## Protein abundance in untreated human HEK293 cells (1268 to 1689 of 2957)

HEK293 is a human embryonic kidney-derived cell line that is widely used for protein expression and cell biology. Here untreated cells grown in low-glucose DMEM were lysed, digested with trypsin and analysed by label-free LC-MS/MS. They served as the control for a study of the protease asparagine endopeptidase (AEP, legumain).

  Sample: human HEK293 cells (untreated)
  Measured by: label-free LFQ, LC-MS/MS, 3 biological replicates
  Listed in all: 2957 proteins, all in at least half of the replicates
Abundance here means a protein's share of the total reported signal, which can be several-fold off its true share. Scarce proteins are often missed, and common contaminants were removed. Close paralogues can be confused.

Mannosyl-oligosaccharide glucosidase (MOGS): 140 ppm; Coatomer subunit gamma-2 (COPG2): 140 ppm; Protein FAM98A (FAM98A): 140 ppm; Serine/threonine-protein kinase VRK1 (VRK1): 140 ppm; Phosducin-like protein 3 (PDCL3): 140 ppm; U6 snRNA-associated Sm-like protein LSm2 (LSM2): 140 ppm; Vesicle-associated membrane protein-associated protein A (VAPA): 140 ppm; AP-3 complex subunit mu-1 (AP3M1): 140 ppm; Ubiquilin-4 (UBQLN4): 140 ppm; Signal peptide peptidase (HM13): 140 ppm; CDGSH iron-sulfur domain-containing protein 2 (CISD2): 140 ppm; Protein transport protein Sec24C (SEC24C): 140 ppm; NEDD8-activating enzyme E1 catalytic subunit (UBA3): 140 ppm; Isocitrate dehydrogenase [NAD] subunit gamma, mitochondrial (IDH3G): 140 ppm; Enoyl-CoA delta isomerase 1, mitochondrial (ECI1): 140 ppm; AP-2 complex subunit alpha-1 (AP2A1): 140 ppm.
PAT complex subunit CCDC47 (CCDC47): 140 ppm; Signal recognition particle subunit SRP54 (SRP54): 140 ppm; NADH dehydrogenase [ubiquinone] iron-sulfur protein 2, mitochondrial (NDUFS2): 140 ppm; ERO1-like protein alpha (ERO1A): 140 ppm; Exosome complex component RRP42 (EXOSC7): 140 ppm; 2-iminobutanoate/2-iminopropanoate deaminase (RIDA): 140 ppm; Cleavage stimulation factor subunit 1 (CSTF1): 140 ppm; Integrin beta-1 (ITGB1): 140 ppm; Fascin (FSCN1): 140 ppm; Proteasome assembly chaperone 1 (PSMG1): 140 ppm; Peptidyl-prolyl cis-trans isomerase-like 1 (PPIL1): 140 ppm; Melanoma-associated antigen D2 (MAGED2): 140 ppm; Eukaryotic translation initiation factor 3 subunit J (EIF3J): 140 ppm; tRNA (34-2'-O)-methyltransferase regulator WDR6 (WDR6): 140 ppm; Nucleolar protein 58 (NOP58): 140 ppm; Negative elongation factor E (NELFE): 140 ppm.
Microtubule-associated protein RP/EB family member 2 (MAPRE2): 140 ppm; Dynamin-1-like protein (DNM1L): 140 ppm; Oxysterol-binding protein 1 (OSBP): 140 ppm; Exportin-T (XPOT): 140 ppm; Mitogen-activated protein kinase 3 (MAPK3): 140 ppm; Small ribosomal subunit protein uS7m (MRPS7): 140 ppm; CCR4-NOT transcription complex subunit 1 (CNOT1): 140 ppm; Catenin delta-1 (CTNND1): 140 ppm; General transcription factor IIF subunit 2 (GTF2F2): 140 ppm; Ubiquitin-like protein NEDD8 (NEDD8): 140 ppm; GTP-binding protein 1 (GTPBP1): 130 ppm; Bystin (BYSL): 130 ppm; Bifunctional 3'-phosphoadenosine 5'-phosphosulfate synthase 1 (PAPSS1): 130 ppm; Presequence protease, mitochondrial (PITRM1): 130 ppm; Ubiquitin carboxyl-terminal hydrolase isozyme L5 (UCHL5): 130 ppm; Programmed cell death protein 10 (PDCD10): 130 ppm.
Thymidine kinase, cytosolic (TK1): 130 ppm; ATPase GET3 (GET3): 130 ppm; Clathrin light chain A (CLTA): 130 ppm; Signal peptidase complex subunit 3 (SPCS3): 130 ppm; Pyridoxal kinase (PDXK): 130 ppm; Filamin-C (FLNC): 130 ppm; Mesencephalic astrocyte-derived neurotrophic factor (MANF): 130 ppm; Coiled-coil-helix-coiled-coil-helix domain-containing protein 2 (CHCHD2/CHCHD2P9): 130 ppm; Mitochondrial import receptor subunit TOM34 (TOMM34): 130 ppm; PEST proteolytic signal-containing nuclear protein (PCNP): 130 ppm; Transcription elongation factor SPT5 (SUPT5H): 130 ppm; Heme oxygenase 2 (HMOX2): 130 ppm; Exosome complex component RRP45 (EXOSC9): 130 ppm; Cytochrome b5 (CYB5A): 130 ppm; G-patch domain and KOW motifs-containing protein (GPKOW): 130 ppm; Ubiquitin carboxyl-terminal hydrolase 9X (USP9X): 130 ppm.
BRO1 domain-containing protein BROX (BROX): 130 ppm; Coactosin-like protein (COTL1): 130 ppm; STE20-like serine/threonine-protein kinase (SLK): 130 ppm; ATP-dependent RNA helicase DDX50 (DDX50): 130 ppm; Peptidyl-prolyl cis-trans isomerase FKBP2 (FKBP2): 130 ppm; Catechol O-methyltransferase (COMT): 130 ppm; Anaphase-promoting complex subunit 7 (ANAPC7): 130 ppm; Serine/threonine-protein phosphatase 5 (PPP5C): 130 ppm; Glutathione synthetase (GSS): 130 ppm; Small ribosomal subunit protein mS39 (PTCD3): 130 ppm; Zinc finger RNA-binding protein (ZFR): 130 ppm; Transmembrane emp24 domain-containing protein 9 (TMED9): 130 ppm; Epoxide hydrolase 1 (EPHX1): 130 ppm; A-kinase anchor protein 12 (AKAP12): 130 ppm; Barrier-to-autointegration factor (BANF1): 130 ppm; Nuclear cap-binding protein subunit 1 (NCBP1): 130 ppm.
Serine/threonine-protein kinase N2 (PKN2): 130 ppm; WD repeat-containing protein 18 (WDR18): 130 ppm; THUMP domain-containing protein 1 (THUMPD1): 130 ppm; Palmitoyl-protein thioesterase ABHD10, mitochondrial (ABHD10): 130 ppm; Protein SON (SON): 130 ppm; Tubulin beta-6 chain (TUBB6): 130 ppm; HBS1-like protein (HBS1L): 130 ppm; NADH dehydrogenase [ubiquinone] 1 alpha subcomplex subunit 5 (NDUFA5): 130 ppm; Glutathione S-transferase Mu 2 (GSTM2): 130 ppm; DnaJ homolog subfamily A member 3, mitochondrial (DNAJA3): 130 ppm; Syntenin-1 (SDCBP): 130 ppm; Na(+)/H(+) exchange regulatory cofactor NHE-RF1 (NHERF1): 130 ppm; Charged multivesicular body protein 2b (CHMP2B): 130 ppm; Ribosome biogenesis protein BRX1 homolog (BRIX1): 130 ppm; Aldehyde dehydrogenase X, mitochondrial (ALDH1B1): 130 ppm; Bromodomain adjacent to zinc finger domain protein 1A (BAZ1A): 130 ppm.
Protein cholesin (CHLSN): 130 ppm; Regulator of nonsense transcripts 3B (UPF3B): 130 ppm; Glutathione S-transferase LANCL1 (LANCL1): 130 ppm; Nuclear pore complex protein Nup133 (NUP133): 130 ppm; DDB1- and CUL4-associated factor 7 (DCAF7): 130 ppm; Protein timeless homolog (TIMELESS): 130 ppm; Ras-related protein Rab-5A (RAB5A): 130 ppm; BOS complex subunit NOMO2 (NOMO2/NOMO3): 130 ppm; Quinone oxidoreductase (CRYZ): 130 ppm; Glycogen phosphorylase, brain form (PYGB): 130 ppm; Hsp70-binding protein 1 (HSPBP1): 130 ppm; DNA repair protein RAD50 (RAD50): 130 ppm; Adenylate kinase isoenzyme 1 (AK1): 130 ppm; Echinoderm microtubule-associated protein-like 4 (EML4): 130 ppm; Surfeit locus protein 4 (SURF4): 130 ppm; Serine/threonine-protein kinase Nek9 (NEK9): 130 ppm.
Enoyl-CoA delta isomerase 2 (ECI2): 130 ppm; GTP-binding protein Rheb (RHEB): 130 ppm; NADH dehydrogenase [ubiquinone] flavoprotein 2, mitochondrial (NDUFV2): 130 ppm; AH receptor-interacting protein (AIP): 130 ppm; DNA-directed RNA polymerase II subunit RPB2 (POLR2B): 130 ppm; Periodic tryptophan protein 2 homolog (PWP2): 130 ppm; Large ribosomal subunit protein uL1m (MRPL1): 130 ppm; Cysteine--tRNA ligase, cytoplasmic (CARS1): 130 ppm; mRNA export factor RAE1 (RAE1): 130 ppm; U3 small nucleolar RNA-associated protein 14 homolog A (UTP14A): 130 ppm; Cullin-4B (CUL4B): 130 ppm; DnaJ homolog subfamily B member 1 (DNAJB1): 120 ppm; Elongation factor 1-alpha 2 (EEF1A2): 120 ppm; Adapter molecule crk (CRK): 120 ppm; Fatty acid CoA ligase Acsl3 (ACSL3): 120 ppm; U6 snRNA-associated Sm-like protein LSm8 (LSM8): 120 ppm.
Small ribosomal subunit protein uS9m (MRPS9): 120 ppm; Receptor expression-enhancing protein 5 (REEP5): 120 ppm; Dual specificity protein phosphatase 3 (DUSP3): 120 ppm; Programmed cell death protein 2-like (PDCD2L): 120 ppm; CXXC motif containing zinc binding protein (CZIB): 120 ppm; EKC/KEOPS complex subunit LAGE3 (LAGE3): 120 ppm; Aspartate--tRNA ligase, mitochondrial (DARS2): 120 ppm; Huntingtin (HTT): 120 ppm; Retinol dehydrogenase 11 (RDH11): 120 ppm; E3 ubiquitin-protein ligase RBX1 (RBX1): 120 ppm; Probable ATP-dependent RNA helicase DDX47 (DDX47): 120 ppm; Annexin A7 (ANXA7): 120 ppm; Cleavage stimulation factor subunit 3 (CSTF3): 120 ppm; RNA-binding protein FXR2 (FXR2): 120 ppm; Ribosome-binding protein 1 (RRBP1): 120 ppm; Desmoplakin (DSP): 120 ppm.
Ribosomal protein S6 kinase alpha-3 (RPS6KA3): 120 ppm; Casein kinase II subunit alpha' (CSNK2A2): 120 ppm; Arfaptin-2 (ARFIP2): 120 ppm; Ubiquitin-like modifier-activating enzyme 6 (UBA6): 120 ppm; RNA-binding protein Raly (RALY): 120 ppm; Tricarboxylate transport protein, mitochondrial (SLC25A1): 120 ppm; Nucleosome-remodeling factor subunit BPTF (BPTF): 120 ppm; Serine/threonine-protein kinase MARK2 (MARK2): 120 ppm; H/ACA ribonucleoprotein complex subunit 1 (GAR1): 120 ppm; NADH dehydrogenase [ubiquinone] 1 alpha subcomplex subunit 9, mitochondrial (NDUFA9): 120 ppm; 5'-nucleotidase domain-containing protein 1 (NT5DC1): 120 ppm; Mitochondrial import inner membrane translocase subunit Tim23 (TIMM23): 120 ppm; Protein scribble homolog (SCRIB): 120 ppm; Heterogeneous nuclear ribonucleoprotein H2 (HNRNPH2): 120 ppm; Protein FAM162A (FAM162A): 120 ppm; Elongin-B (ELOB): 120 ppm.
Dolichyl-diphosphooligosaccharide--protein glycosyltransferase subunit STT3B (STT3B): 120 ppm; FAST kinase domain-containing protein 4 (TBRG4): 120 ppm; Catalase (CAT): 120 ppm; 14 kDa phosphohistidine phosphatase (PHPT1): 120 ppm; Protein ZNRD2 (ZNRD2): 120 ppm; Tripeptidyl-peptidase 1 (TPP1): 120 ppm; Proteasomal ubiquitin receptor ADRM1 (ADRM1): 120 ppm; Probable ATP-dependent RNA helicase DDX23 (DDX23): 120 ppm; Nucleoredoxin (NXN): 120 ppm; Intraflagellar transport protein 25 homolog (IFT25): 120 ppm; Translation initiation factor eIF2B subunit alpha (EIF2B1): 120 ppm; Calpain-2 catalytic subunit (CAPN2): 120 ppm; Pleiotropic regulator 1 (PLRG1): 120 ppm; E3 SUMO-protein ligase RanBP2 (RANBP2): 120 ppm; Cullin-3 (CUL3): 120 ppm; Polypeptide N-acetylgalactosaminyltransferase 2 (GALNT2): 120 ppm.
Jupiter microtubule associated homolog 2 (JPT2): 120 ppm; CD81 antigen (CD81): 120 ppm; Ras-related protein Rab-8A (RAB8A): 120 ppm; Eukaryotic translation initiation factor 4E type 2 (EIF4E2): 120 ppm; Diphthine methyl ester synthase (DPH5): 120 ppm; Zinc finger CCCH-type antiviral protein 1 (ZC3HAV1): 120 ppm; Glomulin (GLMN): 120 ppm; Serine/threonine-protein kinase 4 (STK4): 120 ppm; Neuroguidin (NGDN): 120 ppm; Lysosome-associated membrane glycoprotein 1 (LAMP1): 120 ppm; Adenosine kinase (ADK): 120 ppm; Exosome complex component 10 (EXOSC10): 120 ppm; Serpin B6 (SERPINB6): 120 ppm; Trafficking protein particle complex subunit 3 (TRAPPC3): 120 ppm; Torsin-1A-interacting protein 1 (TOR1AIP1): 120 ppm; Dynactin subunit 2 (DCTN2): 120 ppm.
Polyribonucleotide nucleotidyltransferase 1, mitochondrial (PNPT1): 120 ppm; Probable ATP-dependent RNA helicase DDX41 (DDX41): 120 ppm; Double-strand break repair protein MRE11 (MRE11): 120 ppm; CCR4-NOT transcription complex subunit 3 (CNOT3): 120 ppm; Signal peptidase complex catalytic subunit SEC11A (SEC11A): 120 ppm; Transducin-like enhancer protein 4 (TLE4/TLE1): 120 ppm; Heterogeneous nuclear ribonucleoprotein L-like (HNRNPLL): 120 ppm; Cyclin-dependent kinase 5 (CDK5): 120 ppm; EH domain-containing protein 1 (EHD1): 120 ppm; COP9 signalosome complex subunit 7b (COPS7B): 120 ppm; Regulation of nuclear pre-mRNA domain-containing protein 1B (RPRD1B): 120 ppm; Acyl-coenzyme A thioesterase 13 (ACOT13): 120 ppm; A-kinase anchor protein 1, mitochondrial (AKAP1): 120 ppm; Serine palmitoyltransferase 1 (SPTLC1): 120 ppm; Importin-11 (IPO11): 120 ppm; Isopentenyl-diphosphate Delta-isomerase 1 (IDI1): 120 ppm.
Nuclear valosin-containing protein-like (NVL): 120 ppm; Glycerol-3-phosphate phosphatase (PGP): 110 ppm; Serine/threonine-protein kinase TAO3 (TAOK3/TAOK1): 110 ppm; WD repeat and HMG-box DNA-binding protein 1 (WDHD1): 110 ppm; Symplekin (SYMPK): 110 ppm; Ubiquitin-like-conjugating enzyme ATG3 (ATG3): 110 ppm; Histone deacetylase complex subunit SAP18 (SAP18): 110 ppm; Carnitine O-palmitoyltransferase 2, mitochondrial (CPT2): 110 ppm; Xaa-Pro aminopeptidase 1 (XPNPEP1): 110 ppm; Alpha-soluble NSF attachment protein (NAPA): 110 ppm; U6 snRNA-associated Sm-like protein LSm4 (LSM4): 110 ppm; Protein FAM98B (FAM98B): 110 ppm; High mobility group nucleosome-binding domain-containing protein 5 (HMGN5): 110 ppm; Coiled-coil domain-containing protein 86 (CCDC86): 110 ppm; Probable ATP-dependent RNA helicase DDX27 (DDX27): 110 ppm; Transportin-3 (TNPO3): 110 ppm.
Perilipin-3 (PLIN3): 110 ppm; GTPase NRas (NRAS): 110 ppm; GPN-loop GTPase 1 (GPN1): 110 ppm; COP9 signalosome complex subunit 2 (COPS2): 110 ppm; Prostaglandin E synthase 2 (PTGES2): 110 ppm; Max-like protein X (MLX): 110 ppm; Nuclear pore complex protein Nup98-Nup96 (NUP98): 110 ppm; UDP-N-acetylhexosamine pyrophosphorylase (UAP1): 110 ppm; RNA-binding protein 10 (RBM10): 110 ppm; Protein transport protein Sec61 subunit alpha isoform 1 (SEC61A1): 110 ppm; Retinoid-inducible serine carboxypeptidase (SCPEP1): 110 ppm; Fanconi anemia group I protein (FANCI): 110 ppm; Sister chromatid cohesion protein PDS5 homolog A (PDS5A): 110 ppm; Malectin (MLEC): 110 ppm; Heme-binding protein 2 (HEBP2): 110 ppm; Methylcrotonoyl-CoA carboxylase beta chain, mitochondrial (MCCC2): 110 ppm.
Ubiquitin-conjugating enzyme E2 E2 (UBE2E2/UBE2E1): 110 ppm; Tyrosine--tRNA ligase, mitochondrial (YARS2): 110 ppm; U4/U6.U5 tri-snRNP-associated protein 1 (SART1): 110 ppm; Prolyl endopeptidase (PREP): 110 ppm; Transmembrane emp24 domain-containing protein 2 (TMED2): 110 ppm; Gamma-aminobutyric acid receptor-associated protein-like 2 (GABARAPL2): 110 ppm; Prolyl 3-hydroxylase OGFOD1 (OGFOD1): 110 ppm; Ubiquitin carboxyl-terminal hydrolase 39 (USP39): 110 ppm; Transcriptional activator protein Pur-alpha (PURA): 110 ppm; Ribosome biogenesis protein BOP1 (BOP1): 110 ppm; Septin-8 (SEPTIN8): 110 ppm; Ribosomal biogenesis protein LAS1L (LAS1L): 110 ppm; Translocation protein SEC63 homolog (SEC63): 110 ppm; Parafibromin (CDC73): 110 ppm; Nitric oxide synthase-interacting protein (NOSIP): 110 ppm; Insulin-like growth factor 2 mRNA-binding protein 3 (IGF2BP3): 110 ppm.
Rap1 GTPase-GDP dissociation stimulator 1 (RAP1GDS1): 110 ppm; SNW domain-containing protein 1 (SNW1): 110 ppm; Catenin beta-1 (CTNNB1): 110 ppm; Putative divalent cation/proton antiporter TMEM165 (TMEM165): 110 ppm; THO complex subunit 2 (THOC2): 110 ppm; tRNA (adenine(58)-N(1))-methyltransferase non-catalytic subunit TRM6 (TRMT6): 110 ppm; Chloride channel CLIC-like protein 1 (CLCC1): 110 ppm; Ubiquitin-fold modifier-conjugating enzyme 1 (UFC1): 110 ppm; D-aminoacyl-tRNA deacylase 1 (DTD1): 110 ppm; EH domain-containing protein 4 (EHD4): 110 ppm; Peptidyl-prolyl cis-trans isomerase-like 4 (PPIL4): 110 ppm; Cell growth-regulating nucleolar protein (LYAR): 110 ppm; Exosome complex component RRP46 (EXOSC5): 110 ppm; General transcription factor IIF subunit 1 (GTF2F1): 110 ppm; Proteasome adapter and scaffold protein ECM29 (ECPAS): 110 ppm; Small ribosomal subunit protein mS31 (MRPS31): 110 ppm.
Mitochondrial disaggregase (CLPB): 110 ppm; Protein NDRG3 (NDRG3): 110 ppm; Golgi reassembly-stacking protein 2 (GORASP2): 110 ppm; Epiplakin (EPPK1): 110 ppm; Poly(A) polymerase alpha (PAPOLA): 110 ppm; Cadherin-2 (CDH2): 110 ppm; Alanine--tRNA ligase, mitochondrial (AARS2): 110 ppm; KH domain-containing RNA-binding protein QKI (QKI): 110 ppm; Protein NipSnap homolog 2 (NIPSNAP2): 110 ppm; Replication factor C subunit 3 (RFC3): 110 ppm; Acyl-protein thioesterase 1 (LYPLA1): 110 ppm; Histone deacetylase 8 (HDAC8): 110 ppm; Proliferation marker protein Ki-67 (MKI67): 110 ppm; U4/U6 small nuclear ribonucleoprotein Prp3 (PRPF3): 110 ppm; DNA polymerase alpha subunit B (POLA2): 110 ppm; NAD(P) transhydrogenase, mitochondrial (NNT): 110 ppm.
ATP-dependent DNA helicase Q1 (RECQL): 110 ppm; Nck-associated protein 1 (NCKAP1): 110 ppm; Mitogen-activated protein kinase 14 (MAPK14): 110 ppm; Galactokinase (GALK1): 110 ppm; NHL repeat-containing protein 2 (NHLRC2): 110 ppm; E3 ubiquitin-protein ligase UHRF1 (UHRF1): 110 ppm; Zinc finger protein 503 (ZNF503): 110 ppm; Mitochondrial glutamate carrier 1 (SLC25A22): 110 ppm; Damage-control phosphatase ARMT1 (ARMT1): 110 ppm; Signal transducer and activator of transcription 1-alpha/beta (STAT1): 110 ppm; Sorting nexin-6 (SNX6): 110 ppm; Cold-inducible RNA-binding protein (CIRBP): 110 ppm; E3 ubiquitin-protein ligase BRE1B (RNF40): 110 ppm; Cytosolic non-specific dipeptidase (CNDP2): 110 ppm; Mitochondrial import inner membrane translocase subunit Tim17-B (TIMM17B): 110 ppm; Chromobox protein homolog 1 (CBX1): 110 ppm.
RNA polymerase-associated protein RTF1 homolog (RTF1): 110 ppm; Ribose-5-phosphate isomerase (RPIA): 110 ppm; Heterochromatin protein 1-binding protein 3 (HP1BP3): 110 ppm; Elongator complex protein 2 (ELP2): 110 ppm; RNA-binding protein NOB1 (NOB1): 110 ppm; Serine/threonine-protein kinase RIO1 (RIOK1): 110 ppm; Apoptosis regulator BAX (BAX): 110 ppm; Nucleoporin Nup37 (NUP37): 110 ppm; Probable ATP-dependent RNA helicase DDX52 (DDX52): 110 ppm; Nucleolar GTP-binding protein 2 (GNL2): 110 ppm; DNA replication complex GINS protein SLD5 (GINS4): 110 ppm; LRP chaperone MESD (MESD): 110 ppm; Fructose-2,6-bisphosphatase TIGAR (TIGAR): 110 ppm; Putative RNA-binding protein Luc7-like 1 (LUC7L): 110 ppm; Replication factor C subunit 4 (RFC4): 110 ppm; Fermitin family homolog 2 (FERMT2): 110 ppm.
Omega-amidase NIT2 (NIT2): 110 ppm; Actin-related protein 2/3 complex subunit 3 (ARPC3): 110 ppm; Small ribosomal subunit protein mS29 (DAP3): 110 ppm; Cyclin-K (CCNK): 110 ppm; Protein canopy homolog 2 (CNPY2): 110 ppm; Protein phosphatase 1F (PPM1F): 110 ppm; Large ribosomal subunit protein bL21m (MRPL21): 110 ppm; Alpha-adducin (ADD1): 110 ppm; DNA-3-methyladenine glycosylase (MPG): 110 ppm; Arf-GAP domain and FG repeat-containing protein 1 (AGFG1): 110 ppm; Mortality factor 4-like protein 1 (MORF4L1): 110 ppm; Glutathione S-transferase 3, mitochondrial (MGST3): 110 ppm; CD2 antigen cytoplasmic tail-binding protein 2 (CD2BP2): 110 ppm; NADPH--cytochrome P450 reductase (POR): 110 ppm; ATP-dependent DNA/RNA helicase DHX36 (DHX36): 110 ppm; Sorting nexin-1 (SNX1): 110 ppm.
tRNA N6-adenosine threonylcarbamoyltransferase (OSGEP): 110 ppm; Coronin-7 (CORO7): 100 ppm; Nuclear pore complex protein Nup50 (NUP50): 100 ppm; Chromobox protein homolog 5 (CBX5): 100 ppm; Gamma-glutamylcyclotransferase (GGCT): 100 ppm; Translation initiation factor eIF2B subunit gamma (EIF2B3): 100 ppm; Dihydropteridine reductase (QDPR): 100 ppm; pre-rRNA 2'-O-ribose RNA methyltransferase FTSJ3 (FTSJ3): 100 ppm; Integrator complex subunit 3 (INTS3): 100 ppm; Pyridoxal-dependent decarboxylase domain-containing protein 1 (PDXDC1): 100 ppm; Endophilin-A2 (SH3GL1): 100 ppm; Threonine--tRNA ligase, mitochondrial (TARS2): 100 ppm; Hepatocyte growth factor-regulated tyrosine kinase substrate (HGS): 100 ppm; ADP-ribosylation factor 5 (ARF5): 100 ppm; Serine/threonine-protein kinase OSR1 (OXSR1): 100 ppm; Protein Red (IK): 100 ppm.
Target of Myb1 membrane trafficking protein (TOM1): 100 ppm; Ubiquitin recognition factor in ER-associated degradation protein 1 (UFD1): 100 ppm; Translation initiation factor eIF2 assembly protein (CDC123): 100 ppm; Heme-binding protein 1 (HEBP1): 100 ppm; Protein RRP5 homolog (PDCD11): 100 ppm; DNA polymerase delta catalytic subunit (POLD1): 100 ppm; RNA-binding protein 15 (RBM15): 100 ppm; Cytochrome b-c1 complex subunit 9 (UQCR10): 100 ppm; UMP-CMP kinase (CMPK1): 100 ppm; Guanine nucleotide-binding protein G(s) subunit alpha isoforms XLas (GNAS): 100 ppm; U4/U6 small nuclear ribonucleoprotein Prp31 (PRPF31): 100 ppm; cAMP-dependent protein kinase catalytic subunit alpha (PRKACA/PRKACB): 100 ppm; RecQ-like DNA helicase BLM (BLM): 100 ppm; E3 ubiquitin-protein ligase BRE1A (RNF20): 100 ppm; Gamma-taxilin (TXLNG): 100 ppm; Isochorismatase domain-containing protein 2 (ISOC2): 100 ppm.
Band 4.1-like protein 3 (EPB41L3): 100 ppm; Nuclear pore complex protein Nup153 (NUP153): 100 ppm; Sister chromatid cohesion protein PDS5 homolog B (PDS5B): 100 ppm; Small ribosomal subunit protein mS23 (MRPS23): 100 ppm; Dolichyl-diphosphooligosaccharide--protein glycosyltransferase subunit DAD1 (DAD1): 100 ppm; Constitutive coactivator of PPAR-gamma-like protein 1 (FAM120A): 100 ppm; Nuclear pore complex protein Nup107 (NUP107): 100 ppm; Large ribosomal subunit protein mL46 (MRPL46): 100 ppm; Ribonuclease P protein subunit p30 (RPP30): 100 ppm; Bifunctional coenzyme A synthase (COASY): 100 ppm; Intraflagellar transport protein 27 homolog (IFT27): 100 ppm; Glucose-6-phosphate 1-dehydrogenase (G6PD): 100 ppm; Probable cytosolic iron-sulfur protein assembly protein CIAO1 (CIAO1): 100 ppm; Quinone oxidoreductase-like protein 1 (CRYZL1): 100 ppm; YLP motif-containing protein 1 (YLPM1): 100 ppm; WD repeat-containing protein 44 (WDR44): 100 ppm.
Tyrosine-protein phosphatase non-receptor type 11 (PTPN11): 100 ppm; Glycerol-3-phosphate dehydrogenase 1-like protein (GPD1L): 100 ppm; E3 ubiquitin/ISG15 ligase TRIM25 (TRIM25): 100 ppm; Succinyl-CoA:3-ketoacid coenzyme A transferase 1, mitochondrial (OXCT1): 100 ppm; CCR4-NOT transcription complex subunit 9 (CNOT9): 100 ppm; Mannose-P-dolichol utilization defect 1 protein (MPDU1): 100 ppm; Nuclear receptor-binding protein (NRBP1): 100 ppm; E3 ubiquitin-protein ligase HECTD1 (HECTD1): 100 ppm; Nardilysin (NRDC): 100 ppm; Nucleolar complex protein 3 homolog (NOC3L): 100 ppm; Transcription elongation factor A protein 1 (TCEA1): 100 ppm; Phosphatidylinositol-binding clathrin assembly protein (PICALM): 100 ppm; Elongin-C (ELOC): 100 ppm; DNA-directed RNA polymerases I, II, and III subunit RPABC1 (POLR2E): 100 ppm; Calcium uptake protein 2, mitochondrial (MICU2): 100 ppm; DNA-directed RNA polymerase II subunit RPB1 (POLR2A): 100 ppm.
SCY1-like protein 2 (SCYL2): 100 ppm; Acetyl-CoA carboxylase 1 (ACACA): 100 ppm; PIH1 domain-containing protein 1 (PIH1D1): 100 ppm; Small ribosomal subunit protein mS40 (MRPS18B): 100 ppm; m7GpppX diphosphatase (DCPS): 99 ppm; YTH domain-containing family protein 3 (YTHDF3): 99 ppm; Phosphoribosyl pyrophosphate synthase-associated protein 1 (PRPSAP1): 99 ppm; La-related protein 4 (LARP4): 99 ppm; HCLS1-associated protein X-1 (HAX1): 99 ppm; ADP-ribosylation factor-like protein 3 (ARL3): 99 ppm; Nuclear pore complex protein Nup85 (NUP85): 99 ppm; Small ribosomal subunit protein bS16m (MRPS16): 99 ppm; Vacuolar protein sorting-associated protein 4A (VPS4A): 99 ppm; Calumenin (CALU): 99 ppm; Hydroxymethylglutaryl-CoA synthase, cytoplasmic (HMGCS1): 99 ppm; Rabankyrin-5 (ANKFY1): 98 ppm.
Mitotic spindle assembly checkpoint protein MAD2A (MAD2L1): 98 ppm; Nuclear pore complex protein Nup160 (NUP160): 98 ppm; HEAT repeat-containing protein 1 (HEATR1): 98 ppm; Atypical kinase COQ8A, mitochondrial (COQ8A): 98 ppm; Transcriptional regulator QRICH1 (QRICH1): 98 ppm; Small ribosomal subunit protein bS1m (MRPS28): 98 ppm.